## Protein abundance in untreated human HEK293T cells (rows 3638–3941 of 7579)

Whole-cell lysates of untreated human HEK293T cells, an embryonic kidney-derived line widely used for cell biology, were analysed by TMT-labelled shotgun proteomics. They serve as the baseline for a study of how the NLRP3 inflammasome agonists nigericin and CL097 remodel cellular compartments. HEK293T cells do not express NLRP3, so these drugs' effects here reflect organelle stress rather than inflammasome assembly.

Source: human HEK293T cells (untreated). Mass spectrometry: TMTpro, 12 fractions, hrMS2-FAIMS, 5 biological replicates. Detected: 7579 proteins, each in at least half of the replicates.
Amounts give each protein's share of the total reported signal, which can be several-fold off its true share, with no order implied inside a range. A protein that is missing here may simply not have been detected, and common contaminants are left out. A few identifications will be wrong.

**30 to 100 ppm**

| Gene name | Accession | Description |
| --- | --- | --- |
| AAAS | Q9NRG9 | Aladin |
| ABCB7 | O75027 | Iron-sulfur clusters transporter ABCB7, mitochondrial |
| ACADSB | P45954 | Short/branched chain specific acyl-CoA dehydrogenase, mitochondrial |
| ACADVL | P49748 | Very long-chain specific acyl-CoA dehydrogenase, mitochondrial |
| ACAP2 | Q15057 | Arf-GAP with coiled-coil, ANK repeat and PH domain-containing protein 2 |
| ACD | Q96AP0 | Adrenocortical dysplasia protein homolog |
| ACTR10 | Q9NZ32 | Actin-related protein 10 |
| ACTR8 | Q9H981 | Actin-related protein 8 |
| ACYP2 | P14621 | Acylphosphatase-2 |
| ADAM10 | O14672 | Disintegrin and metalloproteinase domain-containing protein 10 |
| AGAP3 | Q96P47 | Arf-GAP with GTPase, ANK repeat and PH domain-containing protein 3 |
| ALDH3A2 | P51648 | Aldehyde dehydrogenase family 3 member A2 |
| ALG1 | Q9BT22 | Chitobiosyldiphosphodolichol beta-mannosyltransferase |
| ALG8 | Q9BVK2 | Dolichyl pyrophosphate Glc1Man9GlcNAc2 alpha-1,3-glucosyltransferase |
| ALKBH2 | Q6NS38 | DNA oxidative demethylase ALKBH2 |
| ALKBH3 | Q96Q83 | Alpha-ketoglutarate-dependent dioxygenase alkB homolog 3 |
| ALKBH6 | Q3KRA9 | Probable RNA/DNA demethylase ALKBH6 |
| AMER1 | Q5JTC6 | APC membrane recruitment protein 1 |
| AMOTL1 | Q8IY63 | Angiomotin-like protein 1 |
| ANO10 | Q9NW15 | Anoctamin-10 |
| ARF5 | P84085 | ADP-ribosylation factor 5 |
| ARMCX3 | Q9UH62 | Armadillo repeat-containing X-linked protein 3 |
| AS3MT | Q9HBK9 | Arsenite methyltransferase |
| ASAH1 | Q13510 | Acid ceramidase |
| ASF1A | Q9Y294 | Histone chaperone ASF1A |
| ATG3 | Q9NT62 | Ubiquitin-like-conjugating enzyme ATG3 |
| ATP11C | Q8NB49 | Phospholipid-transporting ATPase IG |
| ATP6AP1 | Q15904 | V-type proton ATPase subunit S1 |
| ATP6V0A1 | Q93050 | V-type proton ATPase 116 kDa subunit a 1 |
| ATRIP | Q8WXE1 | ATR-interacting protein |
| BACC1 | Q8IXM2 | BPTF-associated chromatin complex component 1 |
| BBS7 | Q8IWZ6 | BBSome complex member BBS7 |
| BORCS5 | Q969J3 | BLOC-1-related complex subunit 5 |
| BTRC | Q9Y297 | F-box/WD repeat-containing protein 1A |
| C11orf68 | Q9H3H3 | UPF0696 protein C11orf68 |
| C1orf52 | Q8N6N3 | UPF0690 protein C1orf52 |
| CA8 | P35219 | Carbonic anhydrase-related protein |
| CABLES1 | Q8TDN4 | CDK5 and ABL1 enzyme substrate 1 |
| CARMIL1 | Q5VZK9 | F-actin-uncapping protein LRRC16A |
| CARNMT1 | Q8N4J0 | Carnosine N-methyltransferase |
| CCDC91 | Q7Z6B0 | Coiled-coil domain-containing protein 91 |
| CCDC97 | Q96F63 | Coiled-coil domain-containing protein 97 |
| CCNA2 | P20248 | Cyclin-A2 |
| CD276 | Q5ZPR3 | CD276 antigen |
| CDC42EP4 | Q9H3Q1 | Cdc42 effector protein 4 |
| CDC45 | O75419 | Cell division control protein 45 homolog |
| CDKN2C | P42773 | Cyclin-dependent kinase 4 inhibitor C |
| CECR2 | Q9BXF3 | Chromatin remodeling regulator CECR2 |
| CEP112 | Q8N8E3 | Centrosomal protein of 112 kDa |
| CEP152 | O94986 | Centrosomal protein of 152 kDa |
| CEP162 | Q5TB80 | Centrosomal protein of 162 kDa |
| CEP41 | Q9BYV8 | Centrosomal protein of 41 kDa |
| CHD9 | Q3L8U1 | Chromodomain-helicase-DNA-binding protein 9 |
| CHID1 | Q9BWS9 | Chitinase domain-containing protein 1 |
| CHMP4A | Q9BY43 | Charged multivesicular body protein 4a |
| CIRBP | Q14011 | Cold-inducible RNA-binding protein |
| CKS2 | P33552 | Cyclin-dependent kinases regulatory subunit 2 |
| CLEC16A | Q2KHT3 | Protein CLEC16A |
| CLPP | Q16740 | ATP-dependent Clp protease proteolytic subunit, mitochondrial |
| CNOT10 | Q9H9A5 | CCR4-NOT transcription complex subunit 10 |
| COBL | O75128 | Protein cordon-bleu |
| COG1 | Q8WTW3 | Conserved oligomeric Golgi complex subunit 1 |
| COX5B | P10606 | Cytochrome c oxidase subunit 5B, mitochondrial |
| CRIPT | Q9P021 | Cysteine-rich PDZ-binding protein |
| CRTAP | O75718 | Cartilage-associated protein |
| CTDP1 | Q9Y5B0 | RNA polymerase II subunit A C-terminal domain phosphatase |
| CWC15 | Q9P013 | Spliceosome-associated protein CWC15 homolog |
| DAAM1 | Q9Y4D1 | Disheveled-associated activator of morphogenesis 1 |
| DBT | P11182 | Lipoamide acyltransferase component of branched-chain alpha-keto acid dehydrogenase complex, mitochondrial |
| DCP2 | Q8IU60 | m7GpppN-mRNA hydrolase |
| DCTN4 | Q9UJW0 | Dynactin subunit 4 |
| DCUN1D4 | Q92564 | DCN1-like protein 4 |
| DDX51 | Q8N8A6 | ATP-dependent RNA helicase DDX51 |
| DENND6A | Q8IWF6 | Protein DENND6A |
| DESI2 | Q9BSY9 | Deubiquitinase DESI2 |
| DOCK11 | Q5JSL3 | Dedicator of cytokinesis protein 11 |
| DR1 | Q01658 | Protein Dr1 |
| DYNLL2 | Q96FJ2 | Dynein light chain 2, cytoplasmic |
| EEF2K | O00418 | Eukaryotic elongation factor 2 kinase |
| ELP3 | Q9H9T3 | Elongator complex protein 3 |
| ERAL1 | O75616 | GTPase Era, mitochondrial |
| ERCC2 | P18074 | General transcription and DNA repair factor IIH helicase subunit XPD |
| ERCC3 | P19447 | General transcription and DNA repair factor IIH helicase/translocase subunit XPB |
| ERCC4 | Q92889 | DNA repair endonuclease XPF |
| ESPL1 | Q14674 | Separin |
| ESYT2 | A0FGR8 | Extended synaptotagmin-2 |
| EXOC6B | Q9Y2D4 | Exocyst complex component 6B |
| EYA3 | Q99504 | Protein phosphatase EYA3 |
| FAM76A | Q8TAV0 | Protein FAM76A |
| FAM91A1 | Q658Y4 | Protein FAM91A1 |
| FASTKD2 | Q9NYY8 | FAST kinase domain-containing protein 2, mitochondrial |
| FECH | P22830 | Ferrochelatase, mitochondrial |
| FHL3 | Q13643 | Four and a half LIM domains protein 3 |
| FOXP4 | Q8IVH2 | Forkhead box protein P4 |
| FOXRED1 | Q96CU9 | FAD-dependent oxidoreductase domain-containing protein 1 |
| FRG1 | Q14331 | Protein FRG1 |
| GADD45GIP1 | Q8TAE8 | Large ribosomal subunit protein mL64 |
| GDAP2 | Q9NXN4 | Ganglioside-induced differentiation-associated protein 2 |
| GDPD1 | Q8N9F7 | Lysophospholipase D GDPD1 |
| GEMIN2 | O14893 | Gem-associated protein 2 |
| GGPS1 | O95749 | Geranylgeranyl pyrophosphate synthase |
| GOLPH3 | Q9H4A6 | Golgi phosphoprotein 3 |
| GPATCH11 | Q8N954 | G patch domain-containing protein 11 |
| GPSM1 | Q86YR5 | G-protein-signaling modulator 1 |
| GPSM2 | P81274 | G-protein-signaling modulator 2 |
| GPX8 | Q8TED1 | Probable glutathione peroxidase 8 |
| GRIP1 | Q9Y3R0 | Glutamate receptor-interacting protein 1 |
| GSK3B | P49841 | Glycogen synthase kinase-3 beta |
| GULP1 | Q9UBP9 | PTB domain-containing engulfment adapter protein 1 |
| HACL1 | Q9UJ83 | 2-hydroxyacyl-CoA lyase 1 |
| HAGH | Q16775 | Hydroxyacylglutathione hydrolase, mitochondrial |
| HAUS4 | Q9H6D7 | HAUS augmin-like complex subunit 4 |
| HDAC5 | Q9UQL6 | Histone deacetylase 5 |
| HEATR5B | Q9P2D3 | HEAT repeat-containing protein 5B |
| HECA | Q9UBI9 | Headcase protein homolog |
| HELB | Q8NG08 | DNA helicase B |
| HERC2 | O95714 | E3 ubiquitin-protein ligase HERC2 |
| HEY1 | Q9Y5J3 | Hairy/enhancer-of-split related with YRPW motif protein 1 |
| HJURP | Q8NCD3 | Holliday junction recognition protein |
| HMGXB4 | Q9UGU5 | HMG domain-containing protein 4 |
| HOMER2 | Q9NSB8 | Homer protein homolog 2 |
| HTATIP2 | Q9BUP3 | Protein HTATIP2 |
| IFIT5 | Q13325 | Interferon-induced protein with tetratricopeptide repeats 5 |
| IGF1R | P08069 | Insulin-like growth factor 1 receptor |
| IRF2BPL | Q9H1B7 | Probable E3 ubiquitin-protein ligase IRF2BPL |
| ITCH | Q96J02 | E3 ubiquitin-protein ligase Itchy homolog |
| KCTD5 | Q9NXV2 | BTB/POZ domain-containing protein KCTD5 |
| KCTD9 | Q7L273 | BTB/POZ domain-containing protein KCTD9 |
| KHNYN | O15037 | Protein KHNYN |
| KIF13A | Q9H1H9 | Kinesin-like protein KIF13A |
| KIF13B | Q9NQT8 | Kinesin-like protein KIF13B |
| KLHL22 | Q53GT1 | Kelch-like protein 22 |
| LAMTOR2 | Q9Y2Q5 | Ragulator complex protein LAMTOR2 |
| LANCL2 | Q9NS86 | LanC-like protein 2 |
| LLPH | Q9BRT6 | Protein LLP homolog |
| LONRF2 | Q1L5Z9 | LON peptidase N-terminal domain and RING finger protein 2 |
| LRRC42 | Q9Y546 | Leucine-rich repeat-containing protein 42 |
| LRRC57 | Q8N9N7 | Leucine-rich repeat-containing protein 57 |
| LSM2 | Q9Y333 | U6 snRNA-associated Sm-like protein LSm2 |
| LYN | P07948 | Tyrosine-protein kinase Lyn |
| MAEA | Q7L5Y9 | E3 ubiquitin-protein transferase MAEA |
| MAN1B1 | Q9UKM7 | Endoplasmic reticulum mannosyl-oligosaccharide 1,2-alpha-mannosidase |
| MAP3K3 | Q99759 | Mitogen-activated protein kinase kinase kinase 3 |
| MAP3K4 | Q9Y6R4 | Mitogen-activated protein kinase kinase kinase 4 |
| MAPT | P10636 | Microtubule-associated protein tau |
| MCM10 | Q7L590 | Protein MCM10 homolog |
| MECP2 | P51608 | Methyl-CpG-binding protein 2 |
| METTL5 | Q9NRN9 | rRNA N(6)-adenosine-methyltransferase METTL5 |
| MICU1 | Q9BPX6 | Calcium uptake protein 1, mitochondrial |
| MIPEP | Q99797 | Mitochondrial intermediate peptidase |
| MIX23 | Q4VC31 | Protein MIX23 |
| MOB1B | Q7L9L4 | MOB kinase activator 1B |
| MOCS3 | O95396 | Adenylyltransferase and sulfurtransferase MOCS3 |
| MPC2 | O95563 | Mitochondrial pyruvate carrier 2 |
| MPG | P29372 | DNA-3-methyladenine glycosylase |
| MRPL13 | Q9BYD1 | Large ribosomal subunit protein uL13m |
| MRPL19 | P49406 | Large ribosomal subunit protein bL19m |
| MRPL24 | Q96A35 | Large ribosomal subunit protein uL24m |
| MRPL46 | Q9H2W6 | Large ribosomal subunit protein mL46 |
| MRPL49 | Q13405 | Large ribosomal subunit protein mL49 |
| MRPL9 | Q9BYD2 | Large ribosomal subunit protein bL9m |
| MSANTD4 | Q8NCY6 | Myb/SANT-like DNA-binding domain-containing protein 4 |
| MT1G | P13640 | Metallothionein-1G |
| MTHFS | P49914 | 5-formyltetrahydrofolate cyclo-ligase |
| MTHFSD | Q2M296 | Methenyltetrahydrofolate synthase domain-containing protein |
| MTMR1 | Q13613 | Phosphatidylinositol-3-phosphate phosphatase MTMR1 |
| MTMR10 | Q9NXD2 | Myotubularin-related protein 10 |
| MTRR | Q9UBK8 | Methionine synthase reductase |
| MVD | P53602 | Diphosphomevalonate decarboxylase |
| N4BP2 | Q86UW6 | NEDD4-binding protein 2 |
| NAA16 | Q6N069 | N-alpha-acetyltransferase 16, NatA auxiliary subunit |
| NBR1 | Q14596 | Next to BRCA1 gene 1 protein |
| NDUFA9 | Q16795 | NADH dehydrogenase [ubiquinone] 1 alpha subcomplex subunit 9, mitochondrial |
| NDUFC2 | O95298 | NADH dehydrogenase [ubiquinone] 1 subunit C2 |
| NDUFS5 | O43920 | NADH dehydrogenase [ubiquinone] iron-sulfur protein 5 |
| NFKB2 | Q00653 | Nuclear factor NF-kappa-B p100 subunit |
| NFS1 | Q9Y697 | Cysteine desulfurase |
| NFU1 | Q9UMS0 | NFU1 iron-sulfur cluster scaffold homolog, mitochondrial |
| NMT2 | O60551 | Glycylpeptide N-tetradecanoyltransferase 2 |
| NOL6 | Q9H6R4 | Nucleolar protein 6 |
| NOVA1 | P51513 | RNA-binding protein Nova-1 |
| NUDT10 | Q8NFP7 | Diphosphoinositol polyphosphate phosphohydrolase 3-alpha |
| OARD1 | Q9Y530 | ADP-ribose glycohydrolase OARD1 |
| ORC3 | Q9UBD5 | Origin recognition complex subunit 3 |
| OSBPL1A | Q9BXW6 | Oxysterol-binding protein-related protein 1 |
| OSBPL6 | Q9BZF3 | Oxysterol-binding protein-related protein 6 |
| OXSM | Q9NWU1 | 3-oxoacyl-[acyl-carrier-protein] synthase, mitochondrial |
| PABIR2 | Q7Z309 | PABIR family member 2 |
| PABPC4L | P0CB38 | Polyadenylate-binding protein 4-like |
| PAPOLG | Q9BWT3 | Poly(A) polymerase gamma |
| PCTP | Q9UKL6 | Phosphatidylcholine transfer protein |
| PFKFB3 | Q16875 | 6-phosphofructo-2-kinase/fructose-2,6-bisphosphatase 3 |
| PHF20 | Q9BVI0 | PHD finger protein 20 |
| PHPT1 | Q9NRX4 | 14 kDa phosphohistidine phosphatase |
| PIGT | Q969N2 | GPI-anchor transamidase component PIGT |
| PIK3C3 | Q8NEB9 | Phosphatidylinositol 3-kinase catalytic subunit type 3 |
| PIK3R1 | P27986 | Phosphatidylinositol 3-kinase regulatory subunit alpha |
| PIP4K2A | P48426 | Phosphatidylinositol 5-phosphate 4-kinase type-2 alpha |
| PIP4K2B | P78356 | Phosphatidylinositol 5-phosphate 4-kinase type-2 beta |
| PKP2 | Q99959 | Plakophilin-2 |
| PLCH1 | Q4KWH8 | 1-phosphatidylinositol 4,5-bisphosphate phosphodiesterase eta-1 |
| PNKP | Q96T60 | Bifunctional polynucleotide phosphatase/kinase |
| PNMA1 | Q8ND90 | Paraneoplastic antigen Ma1 |
| POLDIP2 | Q9Y2S7 | Polymerase delta-interacting protein 2 |
| POLK | Q9UBT6 | DNA polymerase kappa |
| POLR1D | P0DPB6 | DNA-directed RNA polymerases I and III subunit RPAC2 |
| POLRMT | O00411 | DNA-directed RNA polymerase, mitochondrial |
| POM121 | Q96HA1 | Nuclear envelope pore membrane protein POM 121 |
| PPP1R9A | Q9ULJ8 | Neurabin-1 |
| PPT1 | P50897 | Palmitoyl-protein thioesterase 1 |
| PRIM1 | P49642 | DNA primase small subunit |
| PRKAA2 | P54646 | 5'-AMP-activated protein kinase catalytic subunit alpha-2 |
| PRPF39 | Q86UA1 | Pre-mRNA-processing factor 39 |
| PRR11 | Q96HE9 | Proline-rich protein 11 |
| PRR12 | Q9ULL5 | Proline-rich protein 12 |
| PSME4 | Q14997 | Proteasome activator complex subunit 4 |
| PSMG2 | Q969U7 | Proteasome assembly chaperone 2 |
| PTMS | P20962 | Parathymosin |
| PWWP3A | Q2TAK8 | PWWP domain-containing DNA repair factor 3A |
| QRSL1 | Q9H0R6 | Glutamyl-tRNA(Gln) amidotransferase subunit A, mitochondrial |
| QSOX2 | Q6ZRP7 | Sulfhydryl oxidase 2 |
| RAB11FIP5 | A0A1B0GTL5 | Rab11 family-interacting protein 5 |
| RAB23 | Q9ULC3 | Ras-related protein Rab-23 |
| RABIF | P47224 | Guanine nucleotide exchange factor MSS4 |
| RALGAPB | Q86X10 | Ral GTPase-activating protein subunit beta |
| RAP1GDS1 | P52306 | Rap1 GTPase-GDP dissociation stimulator 1 |
| RAPGEF6 | Q8TEU7 | Rap guanine nucleotide exchange factor 6 |
| RBBP8 | Q99708 | DNA endonuclease RBBP8 |
| RFX1 | P22670 | MHC class II regulatory factor RFX1 |
| RGPD5 | Q99666 | RANBP2-like and GRIP domain-containing protein 5/6 |
| RHOU | Q7L0Q8 | Rho-related GTP-binding protein RhoU |
| RIOK2 | Q9BVS4 | Serine/threonine-protein kinase RIO2 |
| ROBO1 | Q9Y6N7 | Roundabout homolog 1 |
| RP2 | O75695 | Protein XRP2 |
| RPE | Q96AT9 | Ribulose-phosphate 3-epimerase |
| RPL29 | P47914 | Large ribosomal subunit protein eL29 |
| RPP14 | O95059 | Ribonuclease P protein subunit p14 |
| RPP25L | Q8N5L8 | Ribonuclease P protein subunit p25-like protein |
| RPUSD4 | Q96CM3 | Pseudouridylate synthase RPUSD4, mitochondrial |
| RREB1 | Q92766 | Ras-responsive element-binding protein 1 |
| S100A13 | Q99584 | Protein S100-A13 |
| SACS | Q9NZJ4 | Sacsin |
| SCRN2 | Q96FV2 | Secernin-2 |
| SCRN3 | Q0VDG4 | Secernin-3 |
| SDC2 | P34741 | Syndecan-2 |
| SENP1 | Q9P0U3 | Sentrin-specific protease 1 |
| SGF29 | Q96ES7 | SAGA-associated factor 29 |
| SH2B1 | Q9NRF2 | SH2B adapter protein 1 |
| SH3BGRL | O75368 | Adapter SH3BGRL |
| SH3BP1 | Q9Y3L3 | SH3 domain-binding protein 1 |
| SH3KBP1 | Q96B97 | SH3 domain-containing kinase-binding protein 1 |
| SHQ1 | Q6PI26 | Protein SHQ1 homolog |
| SKIC2 | Q15477 | Superkiller complex protein 2 |
| SLBP | Q14493 | Histone RNA hairpin-binding protein |
| SLC25A12 | O75746 | Electrogenic aspartate/glutamate antiporter SLC25A12, mitochondrial |
| SMAD4 | Q13485 | Mothers against decapentaplegic homolog 4 |
| SMARCB1 | Q12824 | SWI/SNF-related matrix-associated actin-dependent regulator of chromatin subfamily B member 1 |
| SNIP1 | Q8TAD8 | Smad nuclear-interacting protein 1 |
| SPG21 | Q9NZD8 | Maspardin |
| SPTLC1 | O15269 | Serine palmitoyltransferase 1 |
| STIL | Q15468 | SCL-interrupting locus protein |
| STK38L | Q9Y2H1 | Serine/threonine-protein kinase 38-like |
| SUPT20H | Q8NEM7 | Transcription factor SPT20 homolog |
| SUPT4H1 | P63272 | Transcription elongation factor SPT4 |
| TAF3 | Q5VWG9 | Transcription initiation factor TFIID subunit 3 |
| TAF7 | Q15545 | Transcription initiation factor TFIID subunit 7 |
| TAMM41 | Q96BW9 | Phosphatidate cytidylyltransferase, mitochondrial |
| TBC1D10A | Q9BXI6 | TBC1 domain family member 10A |
| TBCEL | Q5QJ74 | Tubulin-specific chaperone cofactor E-like protein |
| TCF7L2 | Q9NQB0 | Transcription factor 7-like 2 |
| TFCP2 | Q12800 | Alpha-globin transcription factor CP2 |
| TMEM214 | Q6NUQ4 | Transmembrane protein 214 |
| TMTC3 | Q6ZXV5 | Protein O-mannosyl-transferase TMTC3 |
| TNKS | O95271 | Poly [ADP-ribose] polymerase tankyrase-1 |
| TNRC18 | O15417 | Trinucleotide repeat-containing gene 18 protein |
| TRAPPC3 | O43617 | Trafficking protein particle complex subunit 3 |
| TRIM11 | Q96F44 | E3 ubiquitin-protein ligase TRIM11 |
| TRIM60 | Q495X7 | Tripartite motif-containing protein 60 |
| TSR3 | Q9UJK0 | 18S rRNA aminocarboxypropyltransferase |
| TSSC4 | Q9Y5U2 | U5 small nuclear ribonucleoprotein TSSC4 |
| TTC28 | Q96AY4 | Tetratricopeptide repeat protein 28 |
| TTC5 | Q8N0Z6 | Tetratricopeptide repeat protein 5 |
| TTLL4 | Q14679 | Tubulin monoglutamylase TTLL4 |
| U2AF1L5 | P0DN76 | Splicing factor U2AF 35 kDa subunit-like protein |
| UBE2C | O00762 | Ubiquitin-conjugating enzyme E2 C |
| UBQLN4 | Q9NRR5 | Ubiquilin-4 |
| UBXN2A | P68543 | UBX domain-containing protein 2A |
| UFSP2 | Q9NUQ7 | Ufm1-specific protease 2 |
| UNK | Q9C0B0 | RING finger protein unkempt homolog |
| UQCRB | P14927 | Cytochrome b-c1 complex subunit 7 |
| USP11 | P51784 | Ubiquitin carboxyl-terminal hydrolase 11 |
| USP54 | Q70EL1 | Ubiquitin carboxyl-terminal hydrolase 54 |
| VPS11 | A0A087WXL6 | Vacuolar protein sorting-associated protein 11 homolog |
| VPS28 | Q9UK41 | Vacuolar protein sorting-associated protein 28 homolog |
| WDR45B | Q5MNZ6 | WD repeat domain phosphoinositide-interacting protein 3 |
| WIPF2 | Q8TF74 | WAS/WASL-interacting protein family member 2 |
| XPNPEP3 | Q9NQH7 | Xaa-Pro aminopeptidase 3 |
| ZC3HC1 | Q86WB0 | Zinc finger C3HC-type protein 1 |
| ZDBF2 | Q9HCK1 | DBF4-type zinc finger-containing protein 2 |
| ZHX3 | Q9H4I2 | Zinc fingers and homeoboxes protein 3 |
| ZMYM3 | Q14202 | Zinc finger MYM-type protein 3 |
| ZNF430 | Q9H8G1 | Zinc finger protein 430 |
| ZNF574 | Q6ZN55 | Zinc finger protein 574 |
| ZNF639 | Q9UID6 | Zinc finger protein 639 |